**Rs1 (Retinoschisin), Mus musculus**

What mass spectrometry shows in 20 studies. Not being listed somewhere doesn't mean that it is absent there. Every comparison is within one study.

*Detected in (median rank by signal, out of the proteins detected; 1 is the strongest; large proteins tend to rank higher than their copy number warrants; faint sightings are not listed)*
* retina | rank 110 of 3000 (16 studies, middle half 74 to 360)
* cone photoreceptors | rank 83 of 1100 (1 study)
* rod photoreceptors | rank 83 of 1100 (1 study)
* neural retina | rank 230 of 6200 (2 studies, 150 to 320)

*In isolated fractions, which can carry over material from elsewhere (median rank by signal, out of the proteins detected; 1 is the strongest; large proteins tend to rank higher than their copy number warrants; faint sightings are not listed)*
* retina, membranes | rank 33 of 4200 (1 study)
* retina photoreceptor segments, photoreceptor segments | rank 48 of 3000 (1 study)
* retina outer nuclear layer, outer nuclear layer | rank 120 of 3200 (1 study)

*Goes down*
* retina of dark-reared C57BL/6J mice at about postnatal day 37 | rd10 retinal degeneration vs wild type, both dark-reared | 1.5× (n=4)
* retinas of young adult C57BL/6J mice raised in the dark until P28 then in cyclic light | rd10 retinal degeneration vs wild type | 2.5× (n=6)
* retina of Oat mutant mouse line | Oat knockout vs heterozygous | 1.7× (n=4)

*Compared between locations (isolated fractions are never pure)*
* Mus musculus | outer nuclear layer vs photoreceptor segments, in control mice | 2.8× lower (n=6)